Polar metabolites in human Jurkat E6-1 T cells rinsed with volatile ammonium salts

Cell pellets of the human Jurkat T-lymphocyte line (clone E6-1), grown in RPMI 1640, were rinsed with 0.3% ammonium acetate or 0.3% ammonium formate before extraction in 80% methanol. Volatile salts are used as rinses because they remove culture medium without leaving non-volatile salts such as sodium chloride or phosphate, which suppress electrospray signal. Extracts were analysed by reversed-phase liquid chromatography with positive-mode Orbitrap mass spectrometry.

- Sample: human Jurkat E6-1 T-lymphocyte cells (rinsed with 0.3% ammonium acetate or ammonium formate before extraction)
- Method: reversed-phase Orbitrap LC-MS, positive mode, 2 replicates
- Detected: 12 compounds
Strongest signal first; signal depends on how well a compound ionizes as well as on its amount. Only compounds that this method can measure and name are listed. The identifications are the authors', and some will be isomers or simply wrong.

Proline; Arginine; Phenylalanine; Tyrosine; Methionine; Guanine; Nicotinamide; Carnitine; Tryptophan; Lysine; Thiamine; Glutamine.

Amino acids such as proline, arginine and phenylalanine rank highest. Very polar compounds like glutamine are poorly retained on reversed-phase columns, so their low rank may reflect the method rather than cellular levels, and any medium left after rinsing could add amino acids and vitamins.